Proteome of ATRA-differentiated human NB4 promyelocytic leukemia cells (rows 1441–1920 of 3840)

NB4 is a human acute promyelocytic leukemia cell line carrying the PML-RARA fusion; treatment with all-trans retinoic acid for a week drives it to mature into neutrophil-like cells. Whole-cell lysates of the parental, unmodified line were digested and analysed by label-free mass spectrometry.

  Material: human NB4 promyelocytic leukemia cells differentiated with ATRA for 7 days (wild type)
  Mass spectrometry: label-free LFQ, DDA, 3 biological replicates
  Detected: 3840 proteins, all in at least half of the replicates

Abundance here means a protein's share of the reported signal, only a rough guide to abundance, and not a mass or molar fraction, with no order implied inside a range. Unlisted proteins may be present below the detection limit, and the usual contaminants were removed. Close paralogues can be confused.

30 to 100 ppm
  Aladin (AAAS)
  Protein AATF (AATF)
  ATP-binding cassette sub-family D member 3 (ABCD3)
  Palmitoyl-protein thioesterase ABHD10, mitochondrial (ABHD10)
  Putative protein-lysine deacylase ABHD14B (ABHD14B)
  Abl interactor 1 (ABI1)
  Complex I assembly factor ACAD9, mitochondrial (ACAD9)
  Arf-GAP with coiled-coil, ANK repeat and PH domain-containing protein 1 (ACAP1)
  Acyl-coenzyme A thioesterase 1 (ACOT1/ACOT2)
  Cytosolic acyl coenzyme A thioester hydrolase (ACOT7)
  Peroxisomal acyl-coenzyme A oxidase 1 (ACOX1)
  Medium-chain acyl-CoA ligase ACSF2, mitochondrial (ACSF2)
  Acetyl-coenzyme A synthetase, cytoplasmic (ACSS2)
  Aminoacylase-1 (ACY1)
  Acireductone dioxygenase (ADI1)
  Adipose-secreted signaling protein (ADISSP)
  Mitochondrial inner membrane m-AAA protease component AFG3L2 (AFG3L2)
  Acylglycerol kinase, mitochondrial (AGK)
  Protein argonaute-1 (AGO1)
  A-kinase anchor protein 8-like (AKAP8L)
  Aldo-keto reductase family 1 member B1 (AKR1B1)
  Aflatoxin B1 aldehyde reductase member 2 (AKR7A2/AKR7L)
  AMP deaminase 3 (AMPD3)
  Rabankyrin-5 (ANKFY1)
  Ankyrin repeat domain-containing protein 22 (ANKRD22)
  Serine/threonine-protein phosphatase 6 regulatory ankyrin repeat subunit B (ANKRD44)
  AP-2 complex subunit mu (AP2M1)
  Methylthioribulose-1-phosphate dehydratase (APIP)
  RNA helicase aquarius (AQR)
  ADP-ribosylation factor 4 (ARF4)
  ADP-ribosylation factor 6 (ARF6)
  Arfaptin-1 (ARFIP1)
  Rho GTPase-activating protein 17 (ARHGAP17)
  Rho GTPase-activating protein 25 (ARHGAP25)
  ADP-ribosylation factor-like protein 3 (ARL3)
  Damage-control phosphatase ARMT1 (ARMT1)
  Actin-related protein 2/3 complex subunit 5-like protein (ARPC5L)
  Beta-arrestin-2 (ARRB2)
  Isoaspartyl peptidase/L-asparaginase (ASRGL1)
  Outer mitochondrial transmembrane helix translocase (ATAD1)
  ATPase family AAA domain-containing protein 3A (ATAD3A)
  Ubiquitin-like modifier-activating enzyme ATG7 (ATG7)
  ATPase inhibitor, mitochondrial (ATP5IF1)
  V-type proton ATPase subunit F (ATP6V1F)
  BAG family molecular chaperone regulator 1 (BAG1)
  BAG family molecular chaperone regulator 2 (BAG2)
  Apoptosis regulator BAX (BAX)
  Ribosome biogenesis protein BMS1 homolog (BMS1)
  Ribosome biogenesis protein BOP1 (BOP1)
  3'(2'),5'-bisphosphate nucleotidase 1 (BPNT1)
  Lys-63-specific deubiquitinase BRCC36 (BRCC3)
  Transcription factor BTF3 (BTF3)
  Protein BUD31 homolog (BUD31)
  Bystin (BYSL)
  Ester hydrolase C11orf54 (C11orf54)
  Calcium/calmodulin-dependent protein kinase type II subunit gamma (CAMK2G/CAMK2B)
  Caspase recruitment domain-containing protein 8 (CARD8)
  Cysteine--tRNA ligase, cytoplasmic (CARS1)
  Core-binding factor subunit beta (CBFB)
  Coiled-coil domain-containing protein 22 (CCDC22)
  Coiled-coil domain-containing protein 6 (CCDC6)
  Cell adhesion molecule CEACAM8 (CEACAM8)
  CCAAT/enhancer-binding protein zeta (CEBPZ)
  Chitinase domain-containing protein 1 (CHID1)
  Probable cytosolic iron-sulfur protein assembly protein CIAO1 (CIAO1)
  Anamorsin (CIAPIN1)
  Cold-inducible RNA-binding protein (CIRBP)
  C-type lectin domain family 11 member A (CLEC11A)
  N-acylneuraminate cytidylyltransferase (CMAS)
  Bifunctional coenzyme A synthase (COASY)
  COMM domain-containing protein 8 (COMMD8)
  COP9 signalosome complex subunit 8 (COPS8)
  Cytochrome c oxidase copper chaperone (COX17)
  Cleavage and polyadenylation specificity factor subunit 1 (CPSF1)
  Carnitine O-palmitoyltransferase 1, liver isoform (CPT1A)
  Crk-like protein (CRKL)
  Cleavage stimulation factor subunit 1 (CSTF1)
  Cullin-1 (CUL1)
  Cullin-4B (CUL4B)
  Cullin-5 (CUL5)
  Protein CutA (CUTA)
  CWF19-like protein 1 (CWF19L1)
  Cytoplasmic FMR1-interacting protein 2 (CYFIP2)
  Small ribosomal subunit protein mS29 (DAP3)
  DAZ-associated protein 1 (DAZAP1)
  Lariat debranching enzyme (DBR1)
  dCTP pyrophosphatase 1 (DCTPP1)
  DCN1-like protein 1 (DCUN1D1)
  L-xylulose reductase (DCXR)
  Probable ATP-dependent RNA helicase DDX27 (DDX27)
  ATP-dependent RNA helicase DDX54 (DDX54)
  Differentially expressed in FDCP 6 homolog (DEF6)
  Sphingolipid delta(4)-desaturase DES1 (DEGS1)
  Deoxyribose-phosphate aldolase (DERA)
  7-dehydrocholesterol reductase (DHCR7)
  Dehydrogenase/reductase SDR family member 7 (DHRS7)
  Protein diaphanous homolog 2 (DIAPH2)
  DnaJ homolog subfamily A member 3, mitochondrial (DNAJA3)
  DnaJ homolog subfamily C member 5 (DNAJC5)
  DnaJ homolog subfamily C member 7 (DNAJC7)
  5-hydroxymethyl-dUMP N-hydrolase (DNPH1)
  Dedicator of cytokinesis protein 11 (DOCK11)
  Dedicator of cytokinesis protein 5 (DOCK5)
  Dihydropyrimidinase-related protein 2 (DPYSL2)
  E3 ubiquitin-protein ligase DTX3L (DTX3L)
  Dynein light chain roadblock-type 1 (DYNLRB1)
  Enoyl-CoA delta isomerase 1, mitochondrial (ECI1)
  Enoyl-CoA delta isomerase 2 (ECI2)
  Proteasome adapter and scaffold protein ECM29 (ECPAS)
  Endothelial differentiation-related factor 1 (EDF1)
  Eukaryotic translation elongation factor 1 epsilon-1 (EEF1E1)
  Eukaryotic translation initiation factor 1A, X-chromosomal (EIF1AX/EIF1AY)
  Eukaryotic translation initiation factor 2A (EIF2A)
  Translation initiation factor eIF2B subunit alpha (EIF2B1)
  Translation initiation factor eIF2B subunit beta (EIF2B2)
  Eukaryotic translation initiation factor 3 subunit G (EIF3G)
  Eukaryotic translation initiation factor 3 subunit J (EIF3J)
  Eukaryotic translation initiation factor 3 subunit K (EIF3K)
  ER membrane protein complex subunit 1 (EMC1)
  Emerin (EMD)
  Enolase-phosphatase E1 (ENOPH1)
  Transcription and mRNA export factor ENY2 (ENY2)
  Epidermal growth factor receptor substrate 15 (EPS15)
  Endoplasmic reticulum-Golgi intermediate compartment protein 2 (ERGIC2)
  Endoplasmic reticulum-Golgi intermediate compartment protein 3 (ERGIC3)
  Erlin-1 (ERLIN1)
  Endoplasmic reticulum metallopeptidase 1 (ERMP1)
  Eukaryotic peptide chain release factor subunit 1 (ETF1)
  Exocyst complex component 2 (EXOC2)
  Exosome complex component 10 (EXOSC10)
  Exosome complex component RRP41 (EXOSC4)
  Exosome complex component RRP42 (EXOSC7)
  FAS-associated factor 2 (FAF2)
  Oxaloacetate tautomerase FAHD2A, mitochondrial (FAHD2A/FAHD2B)
  Constitutive coactivator of PPAR-gamma-like protein 1 (FAM120A)
  Protein FAM136A (FAM136A)
  Protein FAM162A (FAM162A)
  Tyrosine-protein kinase Fgr (FGR)
  Peptidyl-prolyl cis-trans isomerase FKBP8 (FKBP8)
  Formin-binding protein 1 (FNBP1)
  Ferritin heavy chain (FTH1)
  pre-rRNA 2'-O-ribose RNA methyltransferase FTSJ3 (FTSJ3)
  Tissue alpha-L-fucosidase (FUCA1)
  Lysosomal alpha-glucosidase (GAA)
  GTPase-activating protein and VPS9 domain-containing protein 1 (GAPVD1)
  Lysosomal acid glucosylceramidase (GBA1)
  Golgi-specific brefeldin A-resistance guanine nucleotide exchange factor 1 (GBF1)
  Glutaryl-CoA dehydrogenase, mitochondrial (GCDH)
  Glycine cleavage system H protein, mitochondrial (GCSH)
  Gamma-glutamyl hydrolase (GGH)
  Alpha-galactosidase A (GLA)
  Glutaredoxin-related protein 5, mitochondrial (GLRX5)
  Glycolipid transfer protein (GLTP)
  Cytokine-like nuclear factor N-PAC (GLYR1)
  Ganglioside GM2 activator (GM2A)
  Glia maturation factor gamma (GMFG)
  GEM-interacting protein (GMIP)
  Guanine nucleotide-binding protein-like 3 (GNL3)
  Glucosamine-6-phosphate deaminase 1 (GNPDA1)
  Golgin subfamily A member 3 (GOLGA3)
  EKC/KEOPS complex subunit GON7 (GON7)
  Golgi reassembly-stacking protein 2 (GORASP2)
  G-protein-signaling modulator 3 (GPSM3)
  General transcription factor IIF subunit 2 (GTF2F2)
  GTP-binding protein 4 (GTPBP4)
  Glycogen [starch] synthase, muscle (GYS1)
  Histone H1.0 (H1-0)
  Histone H1.2 (H1-2)
  GDH/6PGL endoplasmic bifunctional protein (H6PD)
  Holocytochrome c-type synthase (HCCS)
  Tyrosine-protein kinase HCK (HCK)
  HEAT repeat-containing protein 1 (HEATR1)
  Heme-binding protein 2 (HEBP2)
  Beta-hexosaminidase subunit beta (HEXB)
  HIG1 domain family member 2A, mitochondrial (HIGD2A)
  Adenosine 5'-monophosphoramidase HINT3 (HINT3)
  HLA class I histocompatibility antigen, A alpha chain (HLA-A)
  HLA class I histocompatibility antigen, alpha chain E (HLA-E)
  Porphobilinogen deaminase (HMBS)
  HCLS1-binding protein 3 (HS1BP3)
  Heat shock factor-binding protein 1 (HSBP1)
  Heat shock protein beta-1 (HSPB1)
  Immunoglobulin-binding protein 1 (IGBP1)
  Inositol monophosphatase 1 (IMPA1)
  Phosphatidylinositol 3,4,5-trisphosphate 5-phosphatase 2 (INPPL1)
  Integrator complex subunit 13 (INTS13)
  Importin-9 (IPO9)
  Iron-responsive element-binding protein 2 (IREB2)
  Isochorismatase domain-containing protein 2 (ISOC2)
  Integrin beta-1 (ITGB1)
  Integral membrane protein 2B (ITM2B)
  BTB/POZ domain-containing protein KCTD12 (KCTD12)
  Alpha-ketoglutarate dehydrogenase component 4 (KGD4)
  Kinesin-like protein KIF11 (KIF11)
  Kinesin-like protein KIF2A (KIF2A)
  Importin subunit alpha-4 (KPNA3)
  Protein KRI1 homolog (KRI1)
  KRR1 small subunit processome component homolog (KRR1)
  Glutathione S-transferase LANCL1 (LANCL1)
  La-related protein 4B (LARP4B)
  La-related protein 7 (LARP7)
  Lymphocyte cytosolic protein 2 (LCP2)
  LEM domain-containing protein 2 (LEMD2)
  LIM and senescent cell antigen-like-containing domain protein 1 (LIMS1)
  Lysosomal acid lipase/cholesteryl ester hydrolase (LIPA)
  Endoplasmic reticulum junction formation protein lunapark (LNPK)
  Leucine-rich alpha-2-glycoprotein (LRG1)
  U6 snRNA-associated Sm-like protein LSm8 (LSM8)
  Luc7-like protein 3 (LUC7L3)
  Lysozyme C (LYZ)
  Protein mago nashi homolog (MAGOH/MAGOHB)
  Beta-mannosidase (MANBA)
  Microtubule-associated protein 4 (MAP4)
  MAP kinase-activated protein kinase 2 (MAPKAPK2)
  MAP kinase-activated protein kinase 3 (MAPKAPK3)
  Methylcrotonoyl-CoA carboxylase subunit alpha, mitochondrial (MCCC1)
  Mini-chromosome maintenance complex-binding protein (MCMBP)
  Calcium uniporter protein, mitochondrial (MCU)
  Protein MEMO1 (MEMO1)
  Methionine aminopeptidase 1 (METAP1)
  Maltase-glucoamylase (MGAM)
  U3 small nucleolar ribonucleoprotein protein MPP10 (MPHOSPH10)
  Large ribosomal subunit protein mL37 (MRPL37)
  Large ribosomal subunit protein mL44 (MRPL44)
  Large ribosomal subunit protein mL45 (MRPL45)
  Large ribosomal subunit protein mL46 (MRPL46)
  Small ribosomal subunit protein mS22 (MRPS22)
  Small ribosomal subunit protein mS31 (MRPS31)
  Small ribosomal subunit protein mS35 (MRPS35)
  Small ribosomal subunit protein uS9m (MRPS9)
  mRNA turnover protein 4 homolog (MRTO4)
  Cytochrome c oxidase subunit 1 (MT-CO1)
  Monofunctional C1-tetrahydrofolate synthase, mitochondrial (MTHFD1L)
  Bifunctional methylenetetrahydrofolate dehydrogenase/cyclohydrolase, mitochondrial (MTHFD2)
  5-formyltetrahydrofolate cyclo-ligase (MTHFS)
  Metaxin-1 (MTX1)
  c-Myc-binding protein (MYCBP)
  MYG1 exonuclease (MYG1)
  Unconventional myosin-XVIIIa (MYO18A)
  Unconventional myosin-IXb (MYO9B)
  N-alpha-acetyltransferase 10 (NAA10/NAA11)
  NEDD8-activating enzyme E1 regulatory subunit (NAE1)
  Gamma-soluble NSF attachment protein (NAPG)
  Neurobeachin-like protein 2 (NBEAL2)
  Condensin complex subunit 1 (NCAPD2)
  Nck-associated protein 1-like (NCKAP1L)
  BOS complex subunit NCLN (NCLN)
  Protein NDRG1 (NDRG1)
  NADH dehydrogenase [ubiquinone] 1 alpha subcomplex subunit 13 (NDUFA13)
  NADH dehydrogenase [ubiquinone] 1 alpha subcomplex subunit 5 (NDUFA5)
  NADH dehydrogenase [ubiquinone] 1 alpha subcomplex assembly factor 2 (NDUFAF2)
  NADH dehydrogenase [ubiquinone] 1 beta subcomplex subunit 10 (NDUFB10)
  NADH dehydrogenase [ubiquinone] 1 beta subcomplex subunit 8, mitochondrial (NDUFB8)
  NADH dehydrogenase [ubiquinone] iron-sulfur protein 2, mitochondrial (NDUFS2)
  NADH dehydrogenase [ubiquinone] iron-sulfur protein 4, mitochondrial (NDUFS4)
  NADH dehydrogenase [ubiquinone] iron-sulfur protein 5 (NDUFS5)
  Negative elongation factor C/D (NELFCD)
  Neudesin (NENF)
  Nuclear factor NF-kappa-B p105 subunit (NFKB1)
  NFU1 iron-sulfur cluster scaffold homolog, mitochondrial (NFU1)
  NHL repeat-containing protein 2 (NHLRC2)
  H/ACA ribonucleoprotein complex subunit 2 (NHP2)
  MKI67 FHA domain-interacting nucleolar phosphoprotein (NIFK)
  60S ribosome subunit biogenesis protein NIP7 homolog (NIP7)
  Nipped-B-like protein (NIPBL)
  N-myc-interactor (NMI)
  Nucleolar complex protein 4 homolog (NOC4L)
  Nucleolar and coiled-body phosphoprotein 1 (NOLC1)
  Nucleolar protein 14 (NOP14)
  Nucleoplasmin-3 (NPM3)
  Neuroplastin (NPTN)
  5'-nucleotidase domain-containing protein 1 (NT5DC1)
  ADP-sugar pyrophosphatase (NUDT5)
  Nuclear pore complex protein Nup107 (NUP107)
  Nuclear pore complex protein Nup153 (NUP153)
  Nuclear pore complex protein Nup214 (NUP214)
  Nucleoporin Nup43 (NUP43)
  Nucleoporin p54 (NUP54)
  Nuclear RNA export factor 1 (NXF1)
  Protein O-GlcNAcase (OGA)
  Serine/threonine-protein kinase OSR1 (OXSR1)
  Polyadenylate-binding protein 2 (PABPN1)
  Platelet-activating factor acetylhydrolase IB subunit beta (PAFAH1B1)
  Bifunctional 3'-phosphoadenosine 5'-phosphosulfate synthase 1 (PAPSS1)
  Poly(A)-specific ribonuclease PARN (PARN)
  Protein mono-ADP-ribosyltransferase PARP14 (PARP14)
  Protein mono-ADP-ribosyltransferase PARP9 (PARP9)
  Gamma-parvin (PARVG)
  Protein PBDC1 (PBDC1)
  Choline-phosphate cytidylyltransferase A (PCYT1A)
  2',5'-phosphodiesterase 12 (PDE12)
  Pyruvate dehydrogenase protein X component, mitochondrial (PDHX)
  Pyridoxal-dependent decarboxylase domain-containing protein 1 (PDXDC1)
  Serine/threonine-protein phosphatase PGAM5, mitochondrial (PGAM5)
  Glycerol-3-phosphate phosphatase (PGP)
  Membrane-associated progesterone receptor component 1 (PGRMC1)
  14 kDa phosphohistidine phosphatase (PHPT1)
  GPI-anchor transamidase component PIGS (PIGS)
  Phosphoinositide 3-kinase adapter protein 1 (PIK3AP1)
  Phosphatidylinositol 4,5-bisphosphate 3-kinase catalytic subunit gamma isoform (PIK3CG)
  Phosphatidylinositol 5-phosphate 4-kinase type-2 gamma (PIP4K2C)
  Phosphatidylinositol transfer protein beta isoform (PITPNB)
  Urokinase plasminogen activator surface receptor (PLAUR)
  Putative phospholipase B-like 2 (PLBD2)
  Multifunctional procollagen lysine hydroxylase and glycosyltransferase LH3 (PLOD3)
  Pleiotropic regulator 1 (PLRG1)
  Polymerase delta-interacting protein 2 (POLDIP2)
  DNA-directed RNA polymerases I and III subunit RPAC1 (POLR1C)
  DNA-directed RNA polymerase II subunit RPB2 (POLR2B)
  Phosphopantothenate--cysteine ligase (PPCS)
  Liprin-beta-2 (PPFIBP2)
  Peptidyl-prolyl cis-trans isomerase E (PPIE)
  Peptidyl-prolyl cis-trans isomerase-like 3 (PPIL3)
  Protein phosphatase 1B (PPM1B)
  Protein phosphatase 1F (PPM1F)
  Serine/threonine-protein phosphatase PP1-beta catalytic subunit (PPP1CB)
  Protein phosphatase inhibitor 2 (PPP1R2/PPP1R2B)
  cAMP-dependent protein kinase type II-alpha regulatory subunit (PRKAR2A)
  Serine/threonine-protein kinase D2 (PRKD2)
  Ribose-phosphate pyrophosphokinase 1 (PRPS1)
  Phosphoribosyl pyrophosphate synthase-associated protein 2 (PRPSAP2)
  Small ribosomal subunit protein mS39 (PTCD3)
  Prostaglandin E synthase 2 (PTGES2)
  Putative peptidyl-tRNA hydrolase PTRHD1 (PTRHD1)
  Transcriptional activator protein Pur-alpha (PURA)
  KH domain-containing RNA-binding protein QKI (QKI)
  Ras-related protein Rab-2A (RAB2A)
  Ras-related protein Rab-31 (RAB31)
  Rab3 GTPase-activating protein catalytic subunit (RAB3GAP1)
  Ras-related protein Rab-8B (RAB8B)
  Double-strand-break repair protein rad21 homolog (RAD21)
  UV excision repair protein RAD23 homolog B (RAD23B)
  RNA-binding protein 10 (RBM10)
  RNA-binding protein 15 (RBM15)
  RNA-binding protein 26 (RBM26)
  RNA-binding protein 3 (RBM3)
  RNA-binding protein 4 (RBM4)
  Reticulocalbin-2 (RCN2)
  Replication factor C subunit 4 (RFC4)
  Regulator of G-protein signaling 10 (RGS10)
  Regulator of G-protein signaling 19 (RGS19)
  GTP-binding protein Rheb (RHEB)
  RILP-like protein 2 (RILPL2)
  Ribonuclease H2 subunit B (RNASEH2B)
  Ribonuclease H2 subunit C (RNASEH2C)
  RNA-binding protein RO60 (RO60)
  Rho-associated protein kinase 1 (ROCK1)
  RNA polymerase II-associated protein 3 (RPAP3)
  Ribosome production factor 2 homolog (RPF2)
  Large ribosomal subunit protein uL24 (RPL26)
  Ribosomal protein uL30-like (RPL7L1)
  Ribosomal protein eS27-like (RPS27L)
  Small ribosomal subunit protein uS14 (RPS29)
  Ribonucleoside-diphosphate reductase large subunit (RRM1)
  U3 small nucleolar RNA-interacting protein 2 (RRP9)
  Scaffold attachment factor B1 (SAFB)
  Histone deacetylase complex subunit SAP18 (SAP18)
  Ribosome maturation protein SBDS (SBDS)
  Secretory carrier-associated membrane protein 2 (SCAMP2)
  Lysosome membrane protein 2 (SCARB2)
  Selenocysteine lyase (SCLY)
  Retinoid-inducible serine carboxypeptidase (SCPEP1)
  Stromal cell-derived factor 2 (SDF2)
  Stromal cell-derived factor 2-like protein 1 (SDF2L1)
  45 kDa calcium-binding protein (SDF4)
  Serine dehydratase-like (SDSL)
  Protein transport protein Sec61 subunit beta (SEC61B)
  Translocation protein SEC62 (SEC62)
  Sideroflexin-1 (SFXN1)
  Sideroflexin-3 (SFXN3)
  Small glutamine-rich tetratricopeptide repeat-containing protein alpha (SGTA)
  Serine hydroxymethyltransferase, cytosolic (SHMT1)
  Sigma non-opioid intracellular receptor 1 (SIGMAR1)
  Superkiller complex protein 8 (SKIC8)
  Mitochondrial carnitine/acylcarnitine carrier protein (SLC25A20)
  ADP/ATP translocase 1 (SLC25A4)
  Solute carrier family 2, facilitated glucose transporter member 5 (SLC2A5)
  Structural maintenance of chromosomes protein 4 (SMC4)
  Survival of motor neuron-related-splicing factor 30 (SMNDC1)
  Synaptosomal-associated protein 23 (SNAP23)
  Small nuclear ribonucleoprotein-associated proteins B and B' (SNRPB/SNRPN)
  Sorting nexin-27 (SNX27)
  Sorting nexin-6 (SNX6)
  Protein SON (SON)
  Sp110 nuclear body protein (SP110)
  Sepiapterin reductase (SPR)
  Serine palmitoyltransferase 1 (SPTLC1)
  Serine palmitoyltransferase 2 (SPTLC2)
  Signal recognition particle receptor subunit alpha (SRPRA)
  Signal recognition particle receptor subunit beta (SRPRB)
  Serine/arginine-rich splicing factor 10 (SRSF10)
  Serine/arginine-rich splicing factor 5 (SRSF5)
  Translocon-associated protein subunit gamma (SSR3)
  Cohesin subunit SA-2 (STAG2)
  Signal transducer and activator of transcription 3 (STAT3)
  Double-stranded RNA-binding protein Staufen homolog 1 (STAU1)
  Serine/threonine-protein kinase 26 (STK26)
  Serine/threonine-protein kinase 38-like (STK38L)
  Striatin-4 (STRN4)
  Syntaxin-3 (STX3)
  Transcription elongation factor SPT5 (SUPT5H)
  Symplekin (SYMPK)
  TATA-binding protein-associated factor 2N (TAF15)
  Antigen peptide transporter 2 (TAP2)
  Tubulin-folding cofactor B (TBCB)
  Serine/threonine-protein kinase TBK1 (TBK1)
  F-box-like/WD repeat-containing protein TBL1XR1 (TBL1XR1)
  Transducin beta-like protein 2 (TBL2)
  Transducin beta-like protein 3 (TBL3)
  Transcription elongation factor A protein 1 (TCEA1)
  V-type proton ATPase 116 kDa subunit a 3 (TCIRG1)
  THO complex subunit 1 (THOC1)
  THO complex subunit 2 (THOC2)
  Thimet oligopeptidase (THOP1)
  THUMP domain-containing protein 1 (THUMPD1)
  Mitochondrial import inner membrane translocase subunit Tim10 (TIMM10)
  Mitochondrial import inner membrane translocase subunit Tim8 A (TIMM8A)
  Metalloproteinase inhibitor 1 (TIMP1)
  Transmembrane emp24 domain-containing protein 4 (TMED4)
  Transmembrane emp24 domain-containing protein 9 (TMED9)
  Voltage-gated monoatomic cation channel TMEM109 (TMEM109)
  Transmembrane protein 205 (TMEM205)
  Transmembrane protein 43 (TMEM43)
  Thiol S-methyltransferase TMT1A (TMT1A)
  Tumor necrosis factor alpha-induced protein 8 (TNFAIP8)
  Toll-interacting protein (TOLLIP)
  Mitochondrial import receptor subunit TOM40 homolog (TOMM40)
  Torsin-1B (TOR1B)
  Cellular tumor antigen p53 (TP53)
  E3 ubiquitin-protein ligase TRIM21 (TRIM21)
  tRNA methyltransferase 10 homolog C (TRMT10C)
  Multifunctional methyltransferase subunit TRM112-like protein (TRMT112)
  tRNA (adenine(58)-N(1))-methyltransferase non-catalytic subunit TRM6 (TRMT6)
  TSC22 domain family protein 4 (TSC22D4)
  Gamma-tubulin complex component 2 (TUBGCP2)
  Thioredoxin, mitochondrial (TXN2)
  Thioredoxin-interacting protein (TXNIP)
  Thioredoxin reductase 2, mitochondrial (TXNRD2)
  Non-receptor tyrosine-protein kinase TYK2 (TYK2)
  NEDD8-activating enzyme E1 catalytic subunit (UBA3)
  (E3-independent) E2 ubiquitin-conjugating enzyme (UBE2O)
  Ubiquitin conjugation factor E4 A (UBE4A)
  Ubiquitin-like domain-containing CTD phosphatase 1 (UBLCP1)
  Ubiquilin-1 (UBQLN1)
  E3 ubiquitin-protein ligase UBR4 (UBR4)
  Ubiquitin carboxyl-terminal hydrolase isozyme L5 (UCHL5)
  Ubiquitin-fold modifier-conjugating enzyme 1 (UFC1)
  Ubiquitin recognition factor in ER-associated degradation protein 1 (UFD1)
  UDP-glucose 6-dehydrogenase (UGDH)
  Uridine 5'-monophosphate synthase (UMPS)
  Ubiquitin carboxyl-terminal hydrolase 4 (USP4)
  Ubiquitin carboxyl-terminal hydrolase 9X (USP9X)
  U3 small nucleolar RNA-associated protein 14 homolog A (UTP14A)
  U3 small nucleolar RNA-associated protein 4 homolog (UTP4)
  Utrophin (UTRN)
  Protein VAC14 homolog (VAC14)
  Vesicle-associated membrane protein-associated protein B/C (VAPB)
  Vacuolar protein sorting-associated protein 11 homolog (VPS11)
  Vacuolar protein sorting-associated protein 16 homolog (VPS16)
  Vacuolar protein sorting-associated protein 18 homolog (VPS18)
  Vacuolar protein sorting-associated protein 28 homolog (VPS28)
  Actin-binding protein WASF2 (WASF2)
  WW domain-binding protein 11 (WBP11)
  WW domain-binding protein 2 (WBP2)
  WD repeat- and FYVE domain-containing protein 4 (WDFY4)
  Ribosome biogenesis protein WDR12 (WDR12)
  WD repeat-containing protein 36 (WDR36)
  Methylosome protein WDR77 (WDR77)
  WD repeat-containing protein 82 (WDR82)
  WAS/WASL-interacting protein family member 1 (WIPF1)
  Pre-mRNA-splicing factor SYF1 (XAB2)
  DNA repair protein XRCC1 (XRCC1)
  Tyrosine--tRNA ligase, mitochondrial (YARS2)
  Synaptobrevin homolog YKT6 (YKT6)
  YLP motif-containing protein 1 (YLPM1)
  Zinc finger CCCH domain-containing protein 15 (ZC3H15)
  CAAX prenyl protease 1 homolog (ZMPSTE24)
  DBIRD complex subunit ZNF326 (ZNF326)
  Zinc finger protein 638 (ZNF638)
  Zinc finger protein ZPR1 (ZPR1)